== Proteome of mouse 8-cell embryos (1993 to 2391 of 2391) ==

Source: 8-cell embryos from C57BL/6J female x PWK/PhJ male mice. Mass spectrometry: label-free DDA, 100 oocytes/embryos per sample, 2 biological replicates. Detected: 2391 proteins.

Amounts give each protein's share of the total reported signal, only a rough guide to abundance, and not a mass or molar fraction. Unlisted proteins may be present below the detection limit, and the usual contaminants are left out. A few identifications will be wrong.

Tnfaip8: 5.6 ppm, found in 1 of 2; Diablo: 5.6 ppm, found in 1 of 2; Fntb: 5.6 ppm, found in 1 of 2; Pelp1: 5.6 ppm, found in 1 of 2; Cds2: 5.6 ppm, found in 1 of 2; Dlgap5: 5.6 ppm, found in 1 of 2; Tmem63b: 5.5 ppm, found in 1 of 2; Epg5: 5.5 ppm, found in 1 of 2; Preb: 5.5 ppm, found in 1 of 2; Cdc34: 5.5 ppm, found in 1 of 2; Ivns1abp: 5.5 ppm, found in 1 of 2; Aktip: 5.5 ppm, found in 1 of 2; Urod: 5.5 ppm, found in 1 of 2; Pdk1: 5.4 ppm, found in 1 of 2; Nampt: 5.4 ppm, found in 1 of 2; Ipo11: 5.4 ppm; Srp9: 5.4 ppm, found in 1 of 2; Slc25a20: 5.4 ppm, found in 1 of 2.
Atp6v0a1: 5.4 ppm, found in 1 of 2; Bclaf1: 5.3 ppm, found in 1 of 2; Tnpo3: 5.3 ppm, found in 1 of 2; Natd1: 5.3 ppm, found in 1 of 2; Usp30: 5.3 ppm, found in 1 of 2; Wdr3: 5.2 ppm, found in 1 of 2; Mtfr2: 5.2 ppm, found in 1 of 2; Bcl2l14: 5.2 ppm; Mphosph10: 5.1 ppm, found in 1 of 2; Tjp1: 5.1 ppm; Fibp: 5.1 ppm, found in 1 of 2; Klhdc4: 5.1 ppm, found in 1 of 2; Ufsp2: 5.1 ppm, found in 1 of 2; Ptpn18: 5 ppm, found in 1 of 2; Ssbp1: 5 ppm, found in 1 of 2; Anxa11: 5 ppm, found in 1 of 2; Med4: 5 ppm, found in 1 of 2; Exosc4: 5 ppm, found in 1 of 2.
Las1l: 4.9 ppm, found in 1 of 2; Selenoi: 4.9 ppm, found in 1 of 2; Wdr45b: 4.9 ppm, found in 1 of 2; Dbndd1: 4.9 ppm, found in 1 of 2; Sf3b5: 4.9 ppm, found in 1 of 2; Seh1l: 4.9 ppm, found in 1 of 2; Otud6b: 4.9 ppm, found in 1 of 2; Snap29: 4.9 ppm, found in 1 of 2; Polr2c: 4.8 ppm, found in 1 of 2; Pigt: 4.8 ppm, found in 1 of 2; Ccar1: 4.8 ppm, found in 1 of 2; Mia3: 4.8 ppm, found in 1 of 2; Hk1: 4.8 ppm, found in 1 of 2; Cert1: 4.8 ppm, found in 1 of 2; Impa1: 4.7 ppm, found in 1 of 2; Eloa: 4.7 ppm, found in 1 of 2; Mtch1: 4.7 ppm, found in 1 of 2; Cmas: 4.7 ppm, found in 1 of 2.
Gpcpd1: 4.7 ppm, found in 1 of 2; Timm23: 4.6 ppm, found in 1 of 2; Thg1l: 4.6 ppm, found in 1 of 2; Heatr3: 4.6 ppm; Hax1: 4.6 ppm, found in 1 of 2; Dnajc8: 4.6 ppm, found in 1 of 2; Psme1: 4.6 ppm; Tdrkh: 4.5 ppm, found in 1 of 2; Spast: 4.5 ppm, found in 1 of 2; Armc8: 4.5 ppm, found in 1 of 2; Mrps18b: 4.5 ppm, found in 1 of 2; Sephs1: 4.5 ppm, found in 1 of 2; Yap1: 4.5 ppm, found in 1 of 2; Rprd1a: 4.5 ppm; Spryd4: 4.5 ppm, found in 1 of 2; Cuta: 4.5 ppm, found in 1 of 2; Grb2: 4.5 ppm, found in 1 of 2; Ubxn7: 4.5 ppm, found in 1 of 2.
Trappc5: 4.4 ppm; Tmod3: 4.4 ppm, found in 1 of 2; Dpcd: 4.4 ppm, found in 1 of 2; Calu: 4.4 ppm, found in 1 of 2; Mycbp2: 4.4 ppm, found in 1 of 2; Nop14: 4.4 ppm, found in 1 of 2; Urm1: 4.4 ppm, found in 1 of 2; Nxn: 4.4 ppm; Hectd1: 4.4 ppm, found in 1 of 2; Ptrh2: 4.4 ppm, found in 1 of 2; Casp3: 4.4 ppm, found in 1 of 2; Sardh: 4.4 ppm; Abhd11: 4.4 ppm, found in 1 of 2; Usp2: 4.3 ppm, found in 1 of 2; Helq: 4.3 ppm, found in 1 of 2; Cnot11: 4.3 ppm, found in 1 of 2; Trappc13: 4.3 ppm, found in 1 of 2; Ttc5: 4.3 ppm, found in 1 of 2.
Ska3: 4.3 ppm, found in 1 of 2; Mfn1: 4.3 ppm, found in 1 of 2; Pts: 4.3 ppm, found in 1 of 2; Slc16a6: 4.3 ppm; Polr1a: 4.3 ppm, found in 1 of 2; Ergic2: 4.3 ppm, found in 1 of 2; Nudt4: 4.3 ppm, found in 1 of 2; Fam91a1: 4.3 ppm, found in 1 of 2; Glce: 4.2 ppm, found in 1 of 2; Asf1a: 4.2 ppm, found in 1 of 2; Uck2: 4.2 ppm, found in 1 of 2; Map4k5: 4.2 ppm, found in 1 of 2; Bud31: 4.2 ppm, found in 1 of 2; Gnpda1: 4.2 ppm, found in 1 of 2; Washc2: 4.1 ppm, found in 1 of 2; Dnajc21: 4.1 ppm, found in 1 of 2; Pes1: 4.1 ppm; Klf5: 4.1 ppm, found in 1 of 2.
Abhd6: 4.1 ppm, found in 1 of 2; Rflnb: 4.1 ppm, found in 1 of 2; Gna11: 4.1 ppm, found in 1 of 2; Mia2: 4.1 ppm, found in 1 of 2; Ddx54: 4 ppm, found in 1 of 2; Far1: 4 ppm, found in 1 of 2; Dctn3: 4 ppm, found in 1 of 2; Elp1: 4 ppm; Sirt1: 4 ppm, found in 1 of 2; Tmem126a: 4 ppm, found in 1 of 2; Ngdn: 4 ppm, found in 1 of 2; Herc4: 4 ppm, found in 1 of 2; Slc12a2: 4 ppm; Acox1: 4 ppm, found in 1 of 2; Apip: 3.9 ppm, found in 1 of 2; Mrps26: 3.9 ppm, found in 1 of 2; Vamp4: 3.9 ppm, found in 1 of 2; Tsr1: 3.9 ppm, found in 1 of 2.
Ssr4: 3.9 ppm, found in 1 of 2; Dip2b: 3.9 ppm, found in 1 of 2; Cth: 3.9 ppm, found in 1 of 2; Arfgef1: 3.9 ppm, found in 1 of 2; Mcl1: 3.8 ppm, found in 1 of 2; Oog3: 3.8 ppm, found in 1 of 2; Oog2: 3.8 ppm, found in 1 of 2; Fars2: 3.8 ppm, found in 1 of 2; Rnf170: 3.8 ppm, found in 1 of 2; Hadh: 3.8 ppm, found in 1 of 2; Mon2: 3.8 ppm, found in 1 of 2; Scamp2: 3.8 ppm, found in 1 of 2; Ssh3: 3.8 ppm, found in 1 of 2; Ppt2: 3.7 ppm, found in 1 of 2; Polr2a: 3.7 ppm, found in 1 of 2; Bax: 3.7 ppm, found in 1 of 2; Epn2: 3.7 ppm, found in 1 of 2; Nvl: 3.7 ppm, found in 1 of 2.
Coq6: 3.7 ppm, found in 1 of 2; Abi1: 3.7 ppm, found in 1 of 2; Snx11: 3.7 ppm, found in 1 of 2; Pum3: 3.7 ppm, found in 1 of 2; Ckap2: 3.7 ppm, found in 1 of 2; Lgals8: 3.7 ppm, found in 1 of 2; Thoc3: 3.7 ppm, found in 1 of 2; Crlf3: 3.7 ppm, found in 1 of 2; Vps4b: 3.6 ppm, found in 1 of 2; Rrp1: 3.6 ppm, found in 1 of 2; Camsap1: 3.6 ppm, found in 1 of 2; Acadvl: 3.6 ppm, found in 1 of 2; Tmem165: 3.6 ppm, found in 1 of 2; Appl1: 3.6 ppm, found in 1 of 2; Rrs1: 3.6 ppm, found in 1 of 2; Vps13c: 3.6 ppm, found in 1 of 2; Ctr9: 3.5 ppm, found in 1 of 2; Ppm1f: 3.5 ppm, found in 1 of 2.
Palm3: 3.5 ppm, found in 1 of 2; Capg: 3.5 ppm, found in 1 of 2; Lars2: 3.5 ppm, found in 1 of 2; Sccpdh: 3.5 ppm, found in 1 of 2; Cog2: 3.5 ppm, found in 1 of 2; Slc30a9: 3.5 ppm, found in 1 of 2; Gstz1: 3.5 ppm, found in 1 of 2; Crnkl1: 3.4 ppm, found in 1 of 2; Arhgef7: 3.4 ppm, found in 1 of 2; Hectd3: 3.4 ppm, found in 1 of 2; Rab32: 3.4 ppm, found in 1 of 2; Stx8: 3.4 ppm, found in 1 of 2; Mob2: 3.4 ppm, found in 1 of 2; Wdr43: 3.3 ppm, found in 1 of 2; Mcts1/Mcts2: 3.3 ppm, found in 1 of 2; Usp19: 3.3 ppm, found in 1 of 2; Ulk1: 3.3 ppm; Ndufaf3: 3.3 ppm, found in 1 of 2.
Papola/Papolb: 3.3 ppm, found in 1 of 2; Dnajb11: 3.2 ppm, found in 1 of 2; Cnot10: 3.2 ppm, found in 1 of 2; Ap2s1: 3.2 ppm, found in 1 of 2; Gapvd1: 3.2 ppm, found in 1 of 2; Tmem11: 3.2 ppm, found in 1 of 2; Cluh: 3.2 ppm, found in 1 of 2; Haus5: 3.2 ppm, found in 1 of 2; Birc6: 3.2 ppm, found in 1 of 2; Dcps: 3.2 ppm, found in 1 of 2; Enah: 3.2 ppm, found in 1 of 2; Tktl2: 3.2 ppm, found in 1 of 2; Ppwd1: 3.2 ppm, found in 1 of 2; Dctd: 3.2 ppm, found in 1 of 2; Srek1: 3.2 ppm, found in 1 of 2; Tbc1d9b: 3.2 ppm, found in 1 of 2; Aatf: 3.2 ppm, found in 1 of 2; Hid1: 3.1 ppm, found in 1 of 2.
Vnn1: 3.1 ppm, found in 1 of 2; Nfatc2ip: 3.1 ppm, found in 1 of 2; Tcerg1: 3.1 ppm, found in 1 of 2; Txlng: 3 ppm, found in 1 of 2; Xylb: 3 ppm, found in 1 of 2; Ciao3: 3 ppm, found in 1 of 2; Iws1: 3 ppm, found in 1 of 2; Tln1: 3 ppm; Gripap1: 3 ppm, found in 1 of 2; Smad2: 3 ppm, found in 1 of 2; Rrp7a: 3 ppm, found in 1 of 2; Uba5: 3 ppm, found in 1 of 2; Raly: 3 ppm, found in 1 of 2; Mdp1: 3 ppm, found in 1 of 2; Oga: 3 ppm, found in 1 of 2; Acss2: 2.9 ppm, found in 1 of 2; Ahctf1: 2.9 ppm, found in 1 of 2; Noc2l: 2.9 ppm, found in 1 of 2.
Pwp2: 2.9 ppm, found in 1 of 2; Gnl1: 2.9 ppm, found in 1 of 2; Exosc9: 2.8 ppm, found in 1 of 2; Sbno1: 2.8 ppm, found in 1 of 2; Xrn2: 2.8 ppm, found in 1 of 2; Wdr47: 2.8 ppm, found in 1 of 2; Hnrnpll: 2.8 ppm, found in 1 of 2; Mrpl22: 2.8 ppm, found in 1 of 2; Ddx20: 2.8 ppm, found in 1 of 2; Gpr161: 2.8 ppm, found in 1 of 2; Pwp1: 2.7 ppm, found in 1 of 2; Snw1: 2.7 ppm, found in 1 of 2; Stk3/Stk4: 2.7 ppm, found in 1 of 2; Nat10: 2.7 ppm, found in 1 of 2; Ckmt1: 2.7 ppm, found in 1 of 2; Gart: 2.7 ppm, found in 1 of 2; Cwc22: 2.6 ppm, found in 1 of 2; Psen1: 2.6 ppm, found in 1 of 2.
Washc5: 2.6 ppm, found in 1 of 2; Usp39: 2.6 ppm, found in 1 of 2; Poldip3: 2.6 ppm, found in 1 of 2; Rpp30: 2.6 ppm; Anpep: 2.5 ppm, found in 1 of 2; Cherp: 2.5 ppm, found in 1 of 2; Pds5a: 2.5 ppm, found in 1 of 2; Stx16: 2.5 ppm, found in 1 of 2; Mier3: 2.5 ppm, found in 1 of 2; Exosc2: 2.5 ppm, found in 1 of 2; Xrcc6: 2.5 ppm, found in 1 of 2; Pank3: 2.5 ppm, found in 1 of 2; Polr2l: 2.5 ppm, found in 1 of 2; Sec23ip: 2.5 ppm, found in 1 of 2; Gatd1: 2.5 ppm, found in 1 of 2; Polr2e: 2.5 ppm, found in 1 of 2; Nudt21: 2.4 ppm, found in 1 of 2; Cog7: 2.4 ppm, found in 1 of 2.
Thoc6: 2.4 ppm, found in 1 of 2; Washc3: 2.4 ppm, found in 1 of 2; Emc7: 2.4 ppm, found in 1 of 2; Bend3: 2.4 ppm, found in 1 of 2; Abl2: 2.4 ppm, found in 1 of 2; Morc3: 2.3 ppm, found in 1 of 2; Med8: 2.3 ppm, found in 1 of 2; Mak16: 2.3 ppm, found in 1 of 2; Mtpap: 2.3 ppm, found in 1 of 2; Camsap3: 2.3 ppm, found in 1 of 2; Cdk4: 2.3 ppm, found in 1 of 2; Spc25: 2.3 ppm, found in 1 of 2; Got1: 2.3 ppm, found in 1 of 2; Wdr75: 2.3 ppm, found in 1 of 2; Snx4: 2.2 ppm, found in 1 of 2; Pigk: 2.2 ppm, found in 1 of 2; Exosc10: 2.2 ppm, found in 1 of 2; Cd151: 2.2 ppm, found in 1 of 2.
Gins1: 2.2 ppm, found in 1 of 2; Anxa5: 2.2 ppm, found in 1 of 2; Trmt5: 2.2 ppm, found in 1 of 2; Rrp15: 2.1 ppm, found in 1 of 2; Gfm2: 2.1 ppm, found in 1 of 2; Cog1: 2.1 ppm, found in 1 of 2; Ddx49: 2.1 ppm, found in 1 of 2; Taok1/Taok3: 2.1 ppm, found in 1 of 2; Mrpl15: 2.1 ppm, found in 1 of 2; Cmtr1: 2.1 ppm, found in 1 of 2; Tmem214: 2 ppm, found in 1 of 2; Lipt2: 2 ppm, found in 1 of 2; Incenp: 2 ppm, found in 1 of 2; Tefm: 2 ppm, found in 1 of 2; Stambp: 2 ppm, found in 1 of 2; Med10: 1.9 ppm, found in 1 of 2; Blvra: 1.9 ppm, found in 1 of 2; Kdm1a: 1.9 ppm, found in 1 of 2.
Gcdh: 1.9 ppm, found in 1 of 2; Dcaf13: 1.9 ppm, found in 1 of 2; Nhp2: 1.9 ppm, found in 1 of 2; Dap3: 1.9 ppm, found in 1 of 2; Xab2: 1.9 ppm, found in 1 of 2; Lactb2: 1.8 ppm, found in 1 of 2; Sars2: 1.8 ppm, found in 1 of 2; Sesn2: 1.8 ppm, found in 1 of 2; Cnot6l: 1.8 ppm, found in 1 of 2; Pbk: 1.8 ppm, found in 1 of 2; Mtnd4: 1.7 ppm, found in 1 of 2; Pgm3: 1.7 ppm, found in 1 of 2; Ctnna2: 1.7 ppm, found in 1 of 2; Bysl: 1.7 ppm, found in 1 of 2; Nip7: 1.7 ppm, found in 1 of 2; Ddx47: 1.7 ppm, found in 1 of 2; Abcb9: 1.7 ppm, found in 1 of 2; Gtf2e1: 1.7 ppm, found in 1 of 2.
Stxbp2: 1.7 ppm, found in 1 of 2; Spdl1: 1.7 ppm, found in 1 of 2; Sphk2: 1.7 ppm, found in 1 of 2; Igf2bp1: 1.6 ppm, found in 1 of 2; Epcam: 1.6 ppm, found in 1 of 2; Stag2: 1.6 ppm, found in 1 of 2; Pak1ip1: 1.6 ppm, found in 1 of 2; Ddx24: 1.6 ppm, found in 1 of 2; Them4: 1.6 ppm, found in 1 of 2; Ccdc25: 1.6 ppm, found in 1 of 2; Pnpt1: 1.6 ppm, found in 1 of 2; Bag5: 1.6 ppm; Dennd10: 1.5 ppm, found in 1 of 2; Nsa2: 1.5 ppm, found in 1 of 2; Cdc73: 1.5 ppm, found in 1 of 2; Psmg1: 1.5 ppm, found in 1 of 2; Ggps1: 1.5 ppm, found in 1 of 2; Arfgap3: 1.5 ppm, found in 1 of 2.
Larp1: 1.5 ppm, found in 1 of 2; Tbp: 1.5 ppm, found in 1 of 2; Rcor1: 1.5 ppm, found in 1 of 2; Mrpl41: 1.5 ppm, found in 1 of 2; Larp7: 1.4 ppm, found in 1 of 2; Idh2: 1.4 ppm, found in 1 of 2; Slc6a8: 1.4 ppm, found in 1 of 2; Alg5: 1.4 ppm, found in 1 of 2; Gnl3l: 1.4 ppm, found in 1 of 2; Rad51c: 1.4 ppm, found in 1 of 2; Tfip11: 1.4 ppm, found in 1 of 2; Zfand5: 1.4 ppm, found in 1 of 2; Mrps7: 1.4 ppm, found in 1 of 2; Vps26c: 1.3 ppm, found in 1 of 2; Tamm41: 1.3 ppm, found in 1 of 2; Psmg2: 1.3 ppm, found in 1 of 2; Brat1: 1.3 ppm, found in 1 of 2; Pip4k2a: 1.3 ppm, found in 1 of 2.
Fam234a: 1.3 ppm, found in 1 of 2; Nudt3: 1.3 ppm, found in 1 of 2; Rpl7l1: 1.3 ppm, found in 1 of 2; Polr1b: 1.3 ppm, found in 1 of 2; Morf4l1: 1.2 ppm, found in 1 of 2; Prorsd1: 1.2 ppm, found in 1 of 2; Acbd6: 1.2 ppm, found in 1 of 2; H1-0: 1.2 ppm, found in 1 of 2; Prpf31: 1.2 ppm, found in 1 of 2; Prpf3: 1.2 ppm, found in 1 of 2; Pold3: 1.2 ppm, found in 1 of 2; Ncoa3: 1.2 ppm, found in 1 of 2; Scrn2: 1.1 ppm, found in 1 of 2; Gemin2: 1.1 ppm, found in 1 of 2; Fkbp15: 1.1 ppm, found in 1 of 2; Crot: 1.1 ppm, found in 1 of 2; Cbr4: 1.1 ppm, found in 1 of 2; Echdc2: 1.1 ppm, found in 1 of 2.
Timmdc1: 1.1 ppm, found in 1 of 2; Ctnnbl1: 1.1 ppm, found in 1 of 2; Xpot: 1 ppm, found in 1 of 2; Prpf39: 1 ppm, found in 1 of 2; Mocs3: 1 ppm, found in 1 of 2; Adss1: 1 ppm, found in 1 of 2; Emc1: 0.95 ppm, found in 1 of 2; Htatsf1: 0.93 ppm, found in 1 of 2; Lgmn: 0.93 ppm, found in 1 of 2; Slc35f2: 0.92 ppm, found in 1 of 2; Nop16: 0.91 ppm, found in 1 of 2; Mrpl39: 0.91 ppm, found in 1 of 2; Mtif2: 0.9 ppm, found in 1 of 2; Gnl2: 0.9 ppm, found in 1 of 2; Ctsz: 0.89 ppm, found in 1 of 2; Aars2: 0.84 ppm, found in 1 of 2; Amt: 0.83 ppm, found in 1 of 2; Nek1: 0.82 ppm, found in 1 of 2.
Sp1: 0.82 ppm, found in 1 of 2; Pcnt: 0.8 ppm, found in 1 of 2; Arfgef2: 0.77 ppm, found in 1 of 2; Nqo2: 0.77 ppm, found in 1 of 2; Prpf18: 0.76 ppm, found in 1 of 2; Rpf2: 0.75 ppm, found in 1 of 2; Rer1: 0.74 ppm, found in 1 of 2; Ddx27: 0.69 ppm, found in 1 of 2; Gclc: 0.66 ppm, found in 1 of 2; Chn1: 0.62 ppm, found in 1 of 2; Exosc1: 0.61 ppm, found in 1 of 2; Mrpl9: 0.6 ppm, found in 1 of 2; Rybp: 0.6 ppm, found in 1 of 2; Krr1: 0.6 ppm, found in 1 of 2; Trmt61a: 0.59 ppm, found in 1 of 2; Cwf19l1: 0.58 ppm, found in 1 of 2; Pepd: 0.56 ppm, found in 1 of 2; Ksr1: 0.54 ppm, found in 1 of 2.
Rbpj: 0.41 ppm, found in 1 of 2; Cyp2s1: 0.34 ppm, found in 1 of 2; Klc1: 0.32 ppm, found in 1 of 2.